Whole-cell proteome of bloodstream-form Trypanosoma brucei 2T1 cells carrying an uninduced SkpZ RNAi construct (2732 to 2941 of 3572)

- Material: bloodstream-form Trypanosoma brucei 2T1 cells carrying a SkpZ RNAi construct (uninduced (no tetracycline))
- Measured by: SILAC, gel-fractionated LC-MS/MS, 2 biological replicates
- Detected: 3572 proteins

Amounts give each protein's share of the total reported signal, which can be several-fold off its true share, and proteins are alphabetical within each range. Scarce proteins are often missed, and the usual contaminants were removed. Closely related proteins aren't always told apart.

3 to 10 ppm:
- REH2 (RNA editing associated helicase 2)
- Tb09.v4.0109 (Uncharacterized protein)
- Tb11.0350 (Uncharacterized protein)
- Tb11.v5.0268 (60S ribosomal protein-like, putative)
- Tb927.1.1060 (Cell cycle checkpoint protein RAD1-like, putative)
- Tb927.1.1390 (Uncharacterized protein)
- Tb927.1.1680 (Transcription elongation factor 1 domain-containing protein)
- Tb927.1.1730 (Polyadenylation mediator complex protein PAMC1, putative)
- Tb927.1.1990 (Pre-mRNA-splicing factor 38, putative)
- Tb927.1.3070 (Uncharacterized protein)
- Tb927.1.3170 (CHORD, putative)
- Tb927.1.4680 (Kinetochore interacting protein 6)
- Tb927.1.630 (histone chaperone ASF1A)
- Tb927.10.10350 (STE/STE11 serine/threonine-protein kinase, putative)
- Tb927.10.11400 (WD domain, G-beta repeat, putative)
- Tb927.10.11610 (SKP1-like protein)
- Tb927.10.11660 (hypothetical protein, conserved)
- Tb927.10.11680 (Voltage-gated Chloride channel Like 2)
- Tb927.10.12430 (Noc2p family, putative)
- Tb927.10.1280 (Domain of unknown function (DUF4499), putative)
- Tb927.10.12990 (predicted ankyrin repeat family protein)
- Tb927.10.14650 (hypothetical protein, conserved)
- Tb927.10.15390 (Flagellum attachment zone protein 7)
- Tb927.10.15430 (Ankyrin repeats (3 copies), putative)
- Tb927.10.16150 (ATP-dependent zinc metallopeptidase, putative)
- Tb927.10.1810 (RING-H2 zinc finger, putative)
- Tb927.10.2120 (U1 small nuclear ribonucleoprotein C, putative)
- Tb927.10.2250 (ubiquitin-conjugating enzyme variant Kua homologue, putative)
- Tb927.10.2300 (hypothetical protein, conserved)
- Tb927.10.2520 (PrimPol-like protein 2)
- Tb927.10.2790 (Conserved oligomeric complex COG6, putative)
- Tb927.10.3820 (hypothetical protein, conserved)
- Tb927.10.4070 (hypothetical protein, conserved)
- Tb927.10.4620 (peptidyl-prolyl cis-trans isomerase, putative)
- Tb927.10.4890 (zinc-finger of a C2HC-type, putative)
- Tb927.10.5540 (hypothetical protein, conserved)
- Tb927.10.570 (Sec8 exocyst complex component specific domain containing protein, putative)
- Tb927.10.5860 (hypothetical protein, conserved)
- Tb927.10.6150 (neurobeachin/beige protein, putative)
- Tb927.10.6260 (ATP-dependent DEAD/H RNA helicase, putative)
- Tb927.10.6990 (hypothetical protein, conserved)
- Tb927.10.7390 (PHF5-like protein, putative)
- Tb927.10.7490 (cullin 2, putative)
- Tb927.10.7800 (cop9 signalosome complex subunit, putative)
- Tb927.10.7960 (hypothetical protein, conserved)
- Tb927.10.820 (hypothetical protein, conserved)
- Tb927.10.9240 (Tir chaperone protein (CesT) family, putative)
- Tb927.10.9445 (hypothetical protein)
- Tb927.11.1010 (chaperone protein DnaJ, putative)
- Tb927.11.10110 (actin-like protein, putative)
- Tb927.11.10520 (kinetoplastid kinetochore protein 2)
- Tb927.11.10770 (VHS domain containing protein, putative)
- Tb927.11.11000 (Calponin homology (CH) domain containing protein, putative)
- Tb927.11.11340 (gamma-tubulin complex component 3)
- Tb927.11.11860 (leucine-rich repeat protein (LRRP), putative)
- Tb927.11.12110 (RNA helicase, putative)
- Tb927.11.12200 (hypothetical protein, conserved)
- Tb927.11.12750 (cleavage and polyadenylation specificity factor 30 kDa subunit)
- Tb927.11.12920 (hypothetical protein, conserved)
- Tb927.11.12950 (ras-like small GTPase, putative)
- Tb927.11.13000 (phospholipid-transporting ATPase, putative)
- Tb927.11.13570 (hypothetical protein, conserved)
- Tb927.11.13900 (centrin, putative)
- Tb927.11.13960 (U6 snRNA-associated Sm-like protein LSm4p)
- Tb927.11.14050 (hypothetical protein, conserved)
- Tb927.11.14440 (Pentatricopeptide repeat protein (PPR), putative)
- Tb927.11.14770 (hypothetical protein, conserved)
- Tb927.11.14890 (DNA polymerase alpha/epsilon subunit B, putative)
- Tb927.11.14960 (pumilio/PUF RNA binding protein 7, putative)
- Tb927.11.16150 (tubulin binding cofactor A, putative)
- Tb927.11.16390 (cyclin dependent kinases regulatory subunit, putative)
- Tb927.11.16490 (Methyltransferase-associated protein)
- Tb927.11.16670 (hypothetical protein, conserved)
- Tb927.11.16690 (Voltage-gated Chloride channel Like 3)
- Tb927.11.16790 (mitogen-activated protein kinase)
- Tb927.11.2580 (Present in the outer mitochondrial membrane proteome 11)
- Tb927.11.2590 (Flagellum attachment zone protein 12)
- Tb927.11.2620 (hypothetical protein, conserved)
- Tb927.11.280 (hypothetical protein, conserved)
- Tb927.11.3060 (Phosphate transport (Pho88), putative)
- Tb927.11.3120 (nucleolar GTP-binding protein 1)
- Tb927.11.3160 (hypothetical protein, conserved)
- Tb927.11.3190 (hypothetical protein, conserved)
- Tb927.11.3690 (Alpha/beta hydrolase family, putative)
- Tb927.11.4220 (palmitoyl acyltransferase 6, putative)
- Tb927.11.4720 (hypothetical protein, conserved)
- Tb927.11.5360 (aldo/keto reductase, putative)
- Tb927.11.5550 (DNA polymerase theta)
- Tb927.11.600 (Mitochondrial ATP synthase subunit, putative)
- Tb927.11.6190 (hypothetical protein, conserved)
- Tb927.11.620 (Regulatory-associated protein of TOR1)
- Tb927.11.6320 (MRB1-associated protein)
- Tb927.11.6660 (Tex-like protein N-terminal domain/Helix-hairpin-helix motif containing protein, putative)
- Tb927.11.7050 (PA domain containing protein, putative)
- Tb927.11.7330 (hypothetical protein, conserved)
- Tb927.11.8270 (hypothetical protein, conserved)
- Tb927.11.9450 (cyclophilin type peptidyl-prolyl cis-trans isomerase, putative)
- Tb927.11.9870 (Telomere-associated protein 1)
- Tb927.2.2200 (hypothetical protein, conserved)
- Tb927.2.2360 (Ankyrin repeats (3 copies)/Zinc finger, C3HC4 type (RING finger), putative)
- Tb927.2.2950 (Nop14-like family, putative)
- Tb927.2.3440 (cysteine peptidase, Clan CA, family C51, putative)
- Tb927.2.3480 (transcription elongation factor s-II, putative)
- Tb927.2.5230 (CAMK family pseudokinase, putative)
- Tb927.3.1090 (U1 small nuclear ribonucleoprotein 24 kDa)
- Tb927.3.1190 (hypothetical protein, conserved)
- Tb927.3.1260 (hypothetical protein, conserved)
- Tb927.3.1280 (NPL4 family, putative)
- Tb927.3.1400 (Alpha-tubulin N-acetyltransferase)
- Tb927.3.1600 (Mitochondrial import inner membrane translocase subunit 10)
- Tb927.3.1770 (leucine-rich repeat protein (LRRP), putative)
- Tb927.3.2070 (hypothetical protein, conserved)
- Tb927.3.2210 (KIF-1 binding protein C terminal, putative)
- Tb927.3.2280 (vacuolar sorting protein 33 , putative)
- Tb927.3.2470 (Pumilio homology domain family member 8)
- Tb927.3.2880 (Mitochondrial ATP synthase subunit, putative)
- Tb927.3.4200 (Integral membrane protein S linking to the trans Golgi network, putative)
- Tb927.3.4380 (sorting assembly machinery 50 kDa subunit, putative)
- Tb927.3.4410 (pre-RNA processing PIH1/Nop17, putative)
- Tb927.3.4580 (hypothetical protein, conserved)
- Tb927.3.4620 (AAA domain containing protein, putative)
- Tb927.3.4890 (ubiquinone biosynthesis protein COQ7 homolog, putative)
- Tb927.3.4990 (oxidoreductase, putative)
- Tb927.3.5440 (SNF2 DNA repair protein, putative)
- Tb927.3.690 (CMGC/RCK protein kinase, putative)
- Tb927.3.840 (hypothetical protein, conserved)
- Tb927.4.1710 (rhodanese-like domain containing protein, putative)
- Tb927.4.1760 (hypothetical protein, conserved)
- Tb927.4.2930 (OsmC-like protein, putative)
- Tb927.4.2990 (hypothetical protein, conserved)
- Tb927.4.3300 (mitochondrial ATP-dependent zinc metallopeptidase, putative)
- Tb927.4.3510 (DNA-directed RNA polymerase subunit, putative)
- Tb927.4.400 (Double RNA binding domain protein 7)
- Tb927.4.4190 (C2 domain containing protein, putative)
- Tb927.4.4740 (Sphingosine N-acyltransferase, putative)
- Tb927.4.5040 (dihydrolipoamide dehydrogenase)
- Tb927.4.5080 (hypothetical protein, conserved)
- Tb927.4.5120 (hypothetical protein, conserved)
- Tb927.4.610 (PX domain containing protein, putative)
- Tb927.4.850 (hypothetical protein, conserved)
- Tb927.5.1910 (hypothetical protein, conserved)
- Tb927.5.2060 (Cell division cycle 5-like protein)
- Tb927.5.2680 (hypothetical protein, conserved)
- Tb927.5.3190 (hypothetical protein, conserved)
- Tb927.5.4470 (adenylate cyclase)
- Tb927.5.510 (putative succinate dehydrogenase subunit)
- Tb927.5.580 (prefoldin subunit, putative)
- Tb927.6.1670 (PAB-dependent poly(A)-specific ribonuclease subunit PAN2 (pseudogene))
- Tb927.6.2710 (hypothetical protein, conserved)
- Tb927.6.2780 (U3 small nuclear ribonucleoprotein (snRNP), putative)
- Tb927.6.3130 (queuine tRNA-ribosyltransferase, putative)
- Tb927.6.3550 (phospholipid-translocating P-type ATPase (flippase), putative)
- Tb927.6.3700 (peptidyl-tRNA hydrolase PTH2, putative)
- Tb927.6.3820 (hypothetical protein, conserved)
- Tb927.6.5090 (hypothetical protein, conserved)
- Tb927.7.1650 (hypothetical protein, conserved)
- Tb927.7.1680 (Uncharacterised conserved protein (DUF2305), putative)
- Tb927.7.3430 (cyclophilin-type peptidyl-prolyl cis-trans isomerase, putative)
- Tb927.7.3730 (RNA-binding protein, putative)
- Tb927.7.3870 (hypothetical protein, conserved)
- Tb927.7.4030 (hypothetical protein, conserved)
- Tb927.7.4780 (conserved hypothetical protein, putative)
- Tb927.7.4810 (HD domain containing protein, putative)
- Tb927.7.4820 (Trm112p-like protein, putative)
- Tb927.7.5090 (condensin complex subunit 2, putative)
- Tb927.7.5520 (peptidyl-tRNA hydrolase, putative)
- Tb927.7.5670 (hypothetical protein, conserved)
- Tb927.7.5890 (hypothetical protein, conserved)
- Tb927.7.5920 (mercaptopyruvate sulfurtransferase, putative)
- Tb927.7.6600 (hypothetical protein, conserved)
- Tb927.7.6680 (STE/STE11 serine/threonine-protein kinase, putative)
- Tb927.7.700 (Nucleolar protein 74)
- Tb927.8.1250 (Sel1 repeat, putative)
- Tb927.8.1300 (hypothetical protein, conserved)
- Tb927.8.2490 (SET domain containing protein, putative)
- Tb927.8.3340 (hypothetical protein, conserved)
- Tb927.8.3810 (hypothetical protein, conserved)
- Tb927.8.4160 (hypothetical protein, conserved)
- Tb927.8.4220 (hypothetical protein, conserved)
- Tb927.8.4370 (hypothetical protein, conserved)
- Tb927.8.4790 (Putative snoRNA binding domain containing protein, putative)
- Tb927.8.5120 (cytochrome c)
- Tb927.8.5170 (hypothetical protein, conserved)
- Tb927.8.550 (peptide methionine sulfoxide reductase, putative)
- Tb927.8.5710 (recombination initiation protein NBS1, putative)
- Tb927.8.580 (MICOS complex subunit 40)
- Tb927.8.5800 (hypothetical protein, conserved)
- Tb927.8.5940 (hypothetical protein, conserved)
- Tb927.8.5950 (mitogen-activated protein kinase kinase 4, putative)
- Tb927.8.6620 (hypothetical protein, conserved)
- Tb927.8.6640 (Male sterility protein, putative)
- Tb927.8.7930 (receptor-type adenylate cyclase GRESAG 4, putative)
- Tb927.8.8140 (small GTP-binding rab protein, putative)
- Tb927.9.10680 (RNA polymerase III RPC4, putative)
- Tb927.9.11130 (unc-50 related protein homolog)
- Tb927.9.12360 (RNA-binding protein, putative)
- Tb927.9.12880 (STE20-like serine/threonine-protein kinase 2, putative)
- Tb927.9.13225 (hypothetical protein)
- Tb927.9.15260 (ubx domain containing protein, putative)
- Tb927.9.2160 (hypothetical protein, conserved)
- Tb927.9.2650 (Present in the outer mitochondrial membrane proteome 2)
- Tb927.9.3560 (hypothetical protein, conserved)
- Tb927.9.3590 (monothiol glutaredoxin, putative)
- Tb927.9.4000 (hypothetical protein, conserved)
- Tb927.9.4850 (leucine-rich repeat protein (LRRP), putative)
- Tb927.9.6760 (hypothetical protein, conserved)
- Tb927.9.6880 (cAMP-specific phosphodiesterase, putative)
- Tb927.9.7820 (hypothetical protein, conserved)
- Tb927.9.8570 (COPI associated protein, putative)
- ZC3H20 (RNA-binding protein ZC3H20)